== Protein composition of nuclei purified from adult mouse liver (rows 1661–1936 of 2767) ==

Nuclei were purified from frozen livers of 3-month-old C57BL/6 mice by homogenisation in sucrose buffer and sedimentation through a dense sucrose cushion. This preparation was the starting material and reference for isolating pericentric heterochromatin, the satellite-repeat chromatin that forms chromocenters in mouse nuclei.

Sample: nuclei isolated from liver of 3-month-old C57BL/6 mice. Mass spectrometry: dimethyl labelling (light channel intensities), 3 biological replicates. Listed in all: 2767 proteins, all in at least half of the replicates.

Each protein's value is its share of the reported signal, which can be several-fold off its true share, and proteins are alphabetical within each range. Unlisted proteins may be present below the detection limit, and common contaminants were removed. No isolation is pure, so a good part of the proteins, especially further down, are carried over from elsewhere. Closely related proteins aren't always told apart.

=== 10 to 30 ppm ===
Aadat (Kynurenine/alpha-aminoadipate aminotransferase, mitochondrial): usual location: mitochondrion; Acad8 (Isobutyryl-CoA dehydrogenase, mitochondrial): usual location: mitochondrion; Acot2 (Acyl-coenzyme A thioesterase 2, mitochondrial): usual location: mitochondrion; Acp5 (Tartrate-resistant acid phosphatase type 5): usual location: lysosome; Acsm5 (Acyl-coenzyme A synthetase ACSM5, mitochondrial): usual location: mitochondrion; Acss2 (Acetyl-coenzyme A synthetase, cytoplasmic): usual location: cytoplasm and cytosol; Acss3 (Acyl-CoA synthetase short-chain family member 3, mitochondrial): usual location: mitochondrion; Actr3 (Actin-related protein 3): usual location: cytoplasm and cytoskeleton; Actr8 (Actin-related protein 8): usual location: nucleus and chromosome; Agmat (Guanidino acid hydrolase, mitochondrial): usual location: mitochondrion; Agpat2 (1-acyl-sn-glycerol-3-phosphate acyltransferase beta): usual location: endoplasmic reticulum; Alad (Delta-aminolevulinic acid dehydratase): usual location: cytoplasm and cytosol.
Alkbh5 (RNA demethylase ALKBH5): usual location: nucleus; Amacr (Alpha-methylacyl-CoA racemase): usual location: peroxisome and mitochondrion; Amy2a5 (Pancreatic alpha-amylase 2a5): usual location: secreted and extracellular space; Ankrd17 (Ankyrin repeat domain-containing protein 17): usual location: cytoplasm and nucleus; Anxa7 (Annexin A7); Ap2a1 (AP-2 complex subunit alpha-1): usual location: cell membrane and membrane; Ap3b1 (AP-3 complex subunit beta-1): usual location: cytoplasmic vesicle and clathrin-coated vesicle membrane; Ap3d1 (AP-3 complex subunit delta-1): usual location: cytoplasm and Golgi; Ap3m1 (AP-3 complex subunit mu-1): usual location: Golgi and cytoplasmic vesicle membrane; Apoc3 (Apolipoprotein C-III): usual location: secreted; Arb2a (Cotranscriptional regulator ARB2A): usual location: nucleus and cytoplasm; Arid1b (AT-rich interactive domain-containing protein 1B): usual location: nucleus.
Arl6ip4 (ADP-ribosylation factor-like protein 6-interacting protein 4): usual location: nucleus and nucleolus; Arpc3 (Actin-related protein 2/3 complex subunit 3): usual location: cytoplasm and cytoskeleton; Arpc4 (Actin-related protein 2/3 complex subunit 4): usual location: cytoplasm and cytoskeleton; Aspdh (Aspartate dehydrogenase domain-containing protein); Atp5pf (ATP synthase peripheral stalk subunit F6, mitochondrial): usual location: mitochondrion; Bag1 (BAG family molecular chaperone regulator 1): usual location: nucleus and cytoplasm; Bend6 (BEN domain-containing protein 6): usual location: nucleus; Bptf (Bromodomain PHD finger transcription factor); Brd2 (Bromodomain-containing protein 2): usual location: nucleus and chromosome; Brms1 (Breast cancer metastasis-suppressor 1 homolog): usual location: nucleus and cytoplasm; Btf3 (Transcription factor BTF3): usual location: cytoplasm and nucleus; Bud13 (BUD13 homolog): usual location: nucleus.
Capzb (F-actin-capping protein subunit beta): usual location: cytoplasm and cytoskeleton; Cbs (Cystathionine beta-synthase): usual location: cytoplasm and nucleus; Cdk2ap1 (Cyclin-dependent kinase 2-associated protein 1): usual location: nucleus and chromosome; Cdk7 (Cyclin-dependent kinase 7): usual location: nucleus and cytoplasm; Cetn2 (Centrin-2): usual location: cytoplasm and cytoskeleton; Cfap20 (Cilia- and flagella-associated protein 20): usual location: nucleus and cytoplasm; Cfap58 (Cilia- and flagella-associated protein 58): usual location: cell projection and cilium; Chmp1b1/Chmp1b2 (Charged multivesicular body protein 1B1): usual location: cytoplasm and cytosol; Cir1 (Corepressor interacting with RBPJ 1): usual location: nucleus and cytoplasm; Ciz1 (CDKN1A interacting zinc finger protein 1); Clk4 (Dual specificity protein kinase CLK4): usual location: nucleus; Cluh (Clustered mitochondria protein homolog): usual location: cytoplasm and cytoplasmic granule.
Cnpy2 (Protein canopy homolog 2): usual location: endoplasmic reticulum; Coil (Coilin): usual location: nucleus and cajal body; Coq8a (Atypical kinase COQ8A, mitochondrial): usual location: mitochondrion; Cpox (Oxygen-dependent coproporphyrinogen-III oxidase, mitochondrial): usual location: mitochondrion; Cpt1a (Carnitine O-palmitoyltransferase 1, liver isoform): usual location: mitochondrion; Creg1 (Protein CREG1): usual location: secreted; Crot (Peroxisomal carnitine O-octanoyltransferase): usual location: peroxisome; Cryz (Quinone oxidoreductase): usual location: cytoplasm; Ctdspl2 (CTD small phosphatase-like protein 2); Ctsa (Lysosomal protective protein): usual location: lysosome; Cutc (Copper homeostasis protein cutC homolog): usual location: cytoplasm and nucleus; Cwc25 (Pre-mRNA-splicing factor CWC25 homolog): usual location: nucleus.
Cyp2b10 (Cytochrome P450 2B10): usual location: endoplasmic reticulum and microsome membrane; Cyp2b9 (Cytochrome P450 2B9): usual location: endoplasmic reticulum and microsome membrane; Cyp4f14 (Leukotriene-B4 omega-hydroxylase 3): usual location: endoplasmic reticulum and microsome membrane; Dcaf7 (DDB1- and CUL4-associated factor 7): usual location: cytoplasm and nucleus; Ddx19a (ATP-dependent RNA helicase DDX19A): usual location: cytoplasm and nucleus; Ddx31 (ATP-dependent DNA helicase DDX31): usual location: nucleus and nucleolus; Ddx51 (ATP-dependent RNA helicase DDX51): usual location: nucleus and nucleolus; Deptor (DEP domain-containing mTOR-interacting protein): usual location: lysosome; Dgcr8 (Microprocessor complex subunit DGCR8): usual location: nucleus and nucleolus; Dhtkd1 (2-oxoadipate dehydrogenase complex component E1): usual location: mitochondrion; Dhx38 (Pre-mRNA-splicing factor ATP-dependent RNA helicase PRP16); Dnaja3 (DnaJ homolog subfamily A member 3, mitochondrial): usual location: mitochondrion and cytoplasm.
Dnajb11 (DnaJ homolog subfamily B member 11): usual location: endoplasmic reticulum; Dnajc7 (DnaJ homolog subfamily C member 7): usual location: cytoplasm and nucleus; Dnpep (Aspartyl aminopeptidase): usual location: cytoplasm; Dpyd (Dihydropyrimidine dehydrogenase [NADP(+)]): usual location: cytoplasm; Dpysl5 (Dihydropyrimidinase-related protein 5): usual location: cytoplasm; Dr1 (Protein Dr1): usual location: nucleus; Dstn (Destrin); Dus3l (tRNA-dihydrouridine(47) synthase [NAD(P)(+)]-like); Ecpas (Proteasome adapter and scaffold protein ECM29): usual location: endoplasmic reticulum and endosome; Edf1 (Endothelial differentiation-related factor 1): usual location: cytoplasm and nucleus; Eefsec (Selenocysteine-specific elongation factor): usual location: cytoplasm and nucleus; Eif3j1/Eif3j2 (Eukaryotic translation initiation factor 3 subunit J-A): usual location: cytoplasm.
Eif3k (Eukaryotic translation initiation factor 3 subunit K): usual location: nucleus and cytoplasm; Eif4g2 (Eukaryotic translation initiation factor 4 gamma 2); Eif4h (Eukaryotic translation initiation factor 4H): usual location: cytoplasm and perinuclear region; Ep400 (E1A-binding protein p400): usual location: nucleus; Eppk1 (Epiplakin): usual location: cytoplasm and cytoskeleton; Ercc3 (General transcription and DNA repair factor IIH helicase/translocase subunit XPB): usual location: nucleus; Esrra (Steroid hormone receptor ERR1): usual location: nucleus and cytoplasm; Ess2 (Splicing factor ESS-2 homolog): usual location: nucleus; Fbxo38 (F-box only protein 38): usual location: cytoplasm and cytosol; Fech (Ferrochelatase, mitochondrial): usual location: mitochondrion; Flnb (Filamin-B): usual location: cytoplasm and cell cortex; Frg1 (Protein FRG1): usual location: nucleus and cajal body.
Fxr2 (RNA-binding protein FXR2): usual location: cytoplasm and cytoplasmic ribonucleoprotein granule; Gck (Hexokinase-4): usual location: cytoplasm and nucleus; Gid8 (Glucose-induced degradation protein 8 homolog): usual location: cytoplasm and nucleus; Glyctk (Glycerate kinase): usual location: cytoplasm; Gpatch11 (G patch domain-containing protein 11): usual location: chromosome and centromere; Gpt2 (Alanine aminotransferase 2); Grpel1 (GrpE protein homolog 1, mitochondrial): usual location: mitochondrion; Gsto1 (Glutathione S-transferase omega-1): usual location: cytoplasm and cytosol; Gtf2b (Transcription initiation factor IIB): usual location: nucleus and chromosome; Gtf2e1 (General transcription factor IIE subunit 1): usual location: nucleus; Gtf2f2 (General transcription factor IIF subunit 2): usual location: nucleus; Hbs1l (HBS1-like protein): usual location: cytoplasm.
Heatr1 (HEAT repeat-containing protein 1); Hexa (Beta-hexosaminidase subunit alpha): usual location: lysosome; Hira (Protein HIRA): usual location: nucleus and pml body; Hmgn5 (High mobility group nucleosome-binding domain-containing protein 5): usual location: nucleus; Hmox2 (Heme oxygenase 2): usual location: microsome membrane and endoplasmic reticulum; Hsdl2 (Hydroxysteroid dehydrogenase-like protein 2): usual location: peroxisome and mitochondrion; Ifi204 (Interferon-activable protein 204): usual location: nucleus and nucleolus; Ifi35 (Interferon-induced 35 kDa protein homolog): usual location: cytoplasm and nucleus; Ighg2b (Immunoglobulin heavy constant gamma 2B): usual location: cell membrane and secreted; Ighm (Immunoglobulin heavy constant mu): usual location: secreted and cell membrane; Imp3 (U3 small nucleolar ribonucleoprotein protein IMP3): usual location: nucleus and nucleolus; Ing3 (Inhibitor of growth protein 3): usual location: nucleus.
Itch (E3 ubiquitin-protein ligase Itchy): usual location: cell membrane and cytoplasm; Jmjd1c (Probable JmjC domain-containing histone demethylation protein 2C): usual location: nucleus; Kdm2a (Lysine-specific demethylase 2A): usual location: nucleus and nucleoplasm; Kera (Keratocan): usual location: secreted and extracellular space; Kmo (Kynurenine 3-monooxygenase): usual location: mitochondrion; Knop1 (Lysine-rich nucleolar protein 1): usual location: nucleus and nucleolus; Larp1 (La-related protein 1): usual location: cytoplasm and cytoplasmic granule; Lgmn (Legumain): usual location: lysosome; Lonp2 (Lon protease homolog 2, peroxisomal): usual location: peroxisome; Mcm2 (DNA replication licensing factor MCM2): usual location: nucleus and chromosome; Mcm3 (DNA replication licensing factor MCM3): usual location: nucleus and chromosome; Mcm7 (DNA replication licensing factor MCM7): usual location: nucleus and chromosome.
Mecr (Enoyl-[acyl-carrier-protein] reductase, mitochondrial): usual location: mitochondrion; Med10 (Mediator of RNA polymerase II transcription subunit 10): usual location: nucleus; Med13 (Mediator of RNA polymerase II transcription subunit 13): usual location: nucleus; Med16 (Mediator of RNA polymerase II transcription subunit 16): usual location: nucleus; Med18 (Mediator of RNA polymerase II transcription subunit 18): usual location: nucleus; Med19 (Mediator of RNA polymerase II transcription subunit 19): usual location: nucleus; Med20 (Mediator of RNA polymerase II transcription subunit 20): usual location: nucleus; Med27 (Mediator of RNA polymerase II transcription subunit 27): usual location: nucleus; Mepce (7SK snRNA methylphosphate capping enzyme): usual location: nucleus; Mia3 (Transport and Golgi organization protein 1 homolog): usual location: endoplasmic reticulum; Mlec (Malectin): usual location: endoplasmic reticulum; Mogs (Mannosyl-oligosaccharide glucosidase): usual location: endoplasmic reticulum.
Morc3 (MORC family CW-type zinc finger protein 3): usual location: nucleus and nucleoplasm; Mpdu1 (Mannose-P-dolichol utilization defect 1 protein): usual location: membrane; Mpst (3-mercaptopyruvate sulfurtransferase): usual location: cytoplasm and mitochondrion; Mrc1 (Macrophage mannose receptor 1): usual location: endosome membrane and cell membrane; Mrpl12 (Large ribosomal subunit protein bL12m): usual location: mitochondrion; Mtarc1 (Mitochondrial amidoxime-reducing component 1): usual location: mitochondrion and membrane; Mtch2 (Mitochondrial carrier homolog 2): usual location: mitochondrion; Mtdh (Protein LYRIC): usual location: endoplasmic reticulum and nucleus; Mtss1 (Protein MTSS 1): usual location: cytoplasm and cytoskeleton; Mup3 (Major urinary protein 3): usual location: secreted; Nabp2 (SOSS complex subunit B1): usual location: nucleus; Nacc1 (Nucleus accumbens-associated protein 1): usual location: nucleus and cytoplasm.
Nacc2 (Nucleus accumbens-associated protein 2): usual location: nucleus; Nadk2 (NAD kinase 2, mitochondrial): usual location: mitochondrion; Nap1l4 (Nucleosome assembly protein 1-like 4): usual location: nucleus and cytoplasm; Nceh1 (Neutral cholesterol ester hydrolase 1): usual location: cell membrane and microsome; Nelfe (Negative elongation factor E): usual location: nucleus and chromosome; Nfrkb (Nuclear factor related to kappa-B-binding protein): usual location: nucleus; Nherf1 (Na(+)/H(+) exchange regulatory cofactor NHE-RF1): usual location: cytoplasm and apical cell membrane; Nkapd1 (NKAP domain containing 1); Noc2l (Nucleolar complex protein 2 homolog): usual location: nucleus and nucleoplasm; Nop53 (Ribosome biogenesis protein NOP53): usual location: nucleus and nucleolus; Nploc4 (Nuclear protein localization protein 4 homolog): usual location: cytoplasm and cytosol; Nr3c1 (Glucocorticoid receptor): usual location: cytoplasm and nucleus.
Nsd3 (Histone-lysine N-methyltransferase NSD3): usual location: nucleus and chromosome; Nsdhl (Sterol-4-alpha-carboxylate 3-dehydrogenase, decarboxylating): usual location: endoplasmic reticulum and lipid droplet; Nsrp1 (Nuclear speckle splicing regulatory protein 1): usual location: nucleus; Nucb1 (Nucleobindin-1): usual location: Golgi and cytoplasm; Pafah1b1 (Platelet-activating factor acetylhydrolase IB subunit beta): usual location: cytoplasm and cytoskeleton; Pak1ip1 (p21-activated protein kinase-interacting protein 1): usual location: nucleus and nucleolus; Parp9 (Protein mono-ADP-ribosyltransferase PARP9): usual location: cytoplasm and cytosol; Pcmt1 (Protein-L-isoaspartate(D-aspartate) O-methyltransferase): usual location: cytoplasm and cytosol; Pdlim5 (PDZ and LIM domain protein 5): usual location: postsynaptic density and presynapse; Pef1 (Peflin): usual location: cytoplasm and endoplasmic reticulum; Phc2 (Polyhomeotic-like protein 2): usual location: nucleus; Phf10 (PHD finger protein 10): usual location: nucleus.
Phyh (Phytanoyl-CoA dioxygenase, peroxisomal): usual location: peroxisome; Pias1 (E3 SUMO-protein ligase PIAS1): usual location: nucleus and pml body; Plin5 (Perilipin-5): usual location: lipid droplet and cytoplasm; Pon2 (Serum paraoxonase/arylesterase 2): usual location: membrane; Ppp2r2a (Serine/threonine-protein phosphatase 2A 55 kDa regulatory subunit B alpha isoform); Ppp4r2 (Serine/threonine-protein phosphatase 4 regulatory subunit 2): usual location: cytoplasm and cytoskeleton; Prkar2a (cAMP-dependent protein kinase type II-alpha regulatory subunit): usual location: cytoplasm and cell membrane; Prkra (Interferon-inducible double-stranded RNA-dependent protein kinase activator A): usual location: cytoplasm and perinuclear region; Psmb10 (Proteasome subunit beta type-10): usual location: cytoplasm and nucleus; Psme2 (Proteasome activator complex subunit 2); Psme3 (Proteasome activator complex subunit 3): usual location: nucleus and cytoplasm; Pum2 (Pumilio homolog 2): usual location: cytoplasm and cytoplasmic granule.
Purb (Transcriptional regulator protein Pur-beta): usual location: nucleus; Q91V76 (Ester hydrolase C11orf54 homolog): usual location: nucleus and cytoplasm; Rab11b/Rab11a (Ras-related protein Rab-11B): usual location: recycling endosome membrane and cytoplasmic vesicle; Rab18 (Ras-related protein Rab-18): usual location: endoplasmic reticulum and Golgi; Rab1b (Ras-related protein Rab-1B): usual location: cytoplasm and membrane; Rab5c (Ras-related protein Rab-5C): usual location: cell membrane and early endosome membrane; Rad23a (UV excision repair protein RAD23 homolog A): usual location: nucleus; Rbm12b2 (RNA-binding protein 12B-B); Rbm15b (Putative RNA-binding protein 15B): usual location: nucleus and nucleoplasm; Rbm4b (RNA-binding protein 4B): usual location: nucleus and nucleolus; Rbms1 (RNA-binding motif, single-stranded-interacting protein 1): usual location: nucleus; Rcn1 (Reticulocalbin-1): usual location: endoplasmic reticulum.
Rdh11 (Retinol dehydrogenase 11): usual location: endoplasmic reticulum; Rdh16f2 (Cis-retinol/3alpha hydroxysterol short-chain dehydrogenase-like protein); Rfc2 (Replication factor C subunit 2): usual location: nucleus; Rhoa/Rhoc (Transforming protein RhoA): usual location: cell membrane and cytoplasm; Rnf40 (E3 ubiquitin-protein ligase BRE1B): usual location: nucleus; Rsl24d1 (Probable ribosome biogenesis protein RLP24): usual location: nucleus and nucleolus; Rsu1 (Ras suppressor protein 1); Rtf1 (RNA polymerase-associated protein RTF1 homolog): usual location: nucleus and nucleoplasm; Sall1 (Sal-like protein 1): usual location: nucleus; Samhd1 (Deoxynucleoside triphosphate triphosphohydrolase SAMHD1): usual location: nucleus and chromosome; Sar1a (Small COPII coat GTPase SAR1A): usual location: endoplasmic reticulum and Golgi; Scaf11 (SR-related CTD-associated factor 11).
Scfd1 (Sec1 family domain-containing protein 1): usual location: cytoplasm and endoplasmic reticulum; Sdad1 (Protein SDA1 homolog): usual location: nucleus and nucleolus; Sdf2l1 (Stromal cell-derived factor 2-like protein 1): usual location: endoplasmic reticulum; Sec11a (Signal peptidase complex catalytic subunit SEC11A): usual location: endoplasmic reticulum; Sec24a (Protein transport protein Sec24A): usual location: cytoplasmic vesicle and copii-coated vesicle membrane; Sec24c (SEC24 homolog C, COPII coat complex component); Senp7 (Sentrin-specific protease 7): usual location: cytoplasm; Sgf29 (SAGA-associated factor 29): usual location: nucleus; Sirt3 (NAD-dependent protein deacetylase sirtuin-3): usual location: mitochondrion and cytoplasm; Slc25a12 (Electrogenic aspartate/glutamate antiporter SLC25A12, mitochondrial): usual location: mitochondrion; Snap47 (Synaptosomal-associated protein 47): usual location: endomembrane system and cytoplasm; Sox5 (Transcription factor SOX-5): usual location: nucleus.
Spr (Sepiapterin reductase): usual location: cytoplasm; Srbd1 (S1 RNA-binding domain-containing protein 1); Srp9 (Signal recognition particle 9 kDa protein): usual location: cytoplasm; Srpra (Signal recognition particle receptor subunit alpha): usual location: endoplasmic reticulum; Stau1 (Double-stranded RNA-binding protein Staufen homolog 1): usual location: cytoplasm and rough endoplasmic reticulum; Stt3a (Dolichyl-diphosphooligosaccharide--protein glycosyltransferase subunit STT3A): usual location: endoplasmic reticulum; Suds3 (Sin3 histone deacetylase corepressor complex component SDS3): usual location: nucleus; Sult1b1 (Sulfotransferase 1B1): usual location: cytoplasm; Sult1d1 (Sulfotransferase 1 family member D1): usual location: cytoplasm; Sult2a1 (Sulfotransferase 2A1): usual location: cytoplasm; Sult2a8 (Sulfotransferase 2A8): usual location: cytoplasm and cytosol; Suz12 (Polycomb protein Suz12): usual location: nucleus and chromosome.
Syne1 (Nesprin-1): usual location: nucleus and cytoplasm; Tada1 (Transcriptional adapter 1): usual location: nucleus; Tada3 (Transcriptional adapter 3): usual location: nucleus; Taf12 (Transcription initiation factor TFIID subunit 12): usual location: nucleus; Taf7 (Transcription initiation factor TFIID subunit 7): usual location: nucleus; Tbcel (Tubulin-specific chaperone cofactor E-like protein): usual location: cytoplasm and cytoskeleton; Tcea3 (Transcription elongation factor A protein 3): usual location: nucleus; Thap11 (THAP domain-containing protein 11): usual location: nucleus and cytoplasm; Tmed7 (Transmembrane emp24 domain-containing protein 7); Tmem14c (Transmembrane protein 14C): usual location: mitochondrion; Tmem201 (Transmembrane protein 201): usual location: nucleus; Tmem33 (Transmembrane protein 33): usual location: endoplasmic reticulum and melanosome.
Tnpo2 (Transportin-2): usual location: cytoplasm and nucleus; Topors (E3 ubiquitin-protein ligase Topors): usual location: nucleus and pml body; Tp53bp1 (TP53-binding protein 1): usual location: nucleus and chromosome; Trap1 (Heat shock protein 75 kDa, mitochondrial): usual location: mitochondrion; Trim24 (Transcription intermediary factor 1-alpha): usual location: nucleus and cytoplasm; Ttc14 (Tetratricopeptide repeat protein 14); Txnrd1 (Thioredoxin reductase 1, cytoplasmic): usual location: cytoplasm; Ubap2l (Ubiquitin-associated protein 2-like): usual location: nucleus and chromosome; Ube2d2/Ube2d3/Ube2d2b (Ubiquitin-conjugating enzyme E2 D2); Ubqln1 (Ubiquilin-1): usual location: nucleus and cytoplasm; Ubqln4 (Ubiquilin-4): usual location: nucleus and cytoplasm; Ugt2b35 (UDP-glucuronosyltransferase).
Utp18 (U3 small nucleolar RNA-associated protein 18 homolog): usual location: nucleus and nucleolus; Vps26a (Vacuolar protein sorting-associated protein 26A): usual location: cytoplasm and endosome membrane; Wdr36 (WD repeat domain 36); Wdr75 (WD repeat-containing protein 75): usual location: nucleus and nucleolus; Wdr83 (WD repeat domain-containing protein 83): usual location: cytoplasm and lysosome; Zc3h13 (Zinc finger CCCH domain-containing protein 13): usual location: nucleus and nucleoplasm; Zc3hav1 (Zinc finger CCCH-type antiviral protein 1): usual location: cytoplasm and nucleus; Zcchc10 (Zinc finger CCHC domain-containing protein 10); Zfc3h1 (Zinc finger, C3H1-type containing); Zmat2 (Zinc finger matrin-type protein 2): usual location: nucleus; Zmpste24 (CAAX prenyl protease 1 homolog): usual location: endoplasmic reticulum and nucleus; Znf592 (Zinc finger protein 592): usual location: nucleus.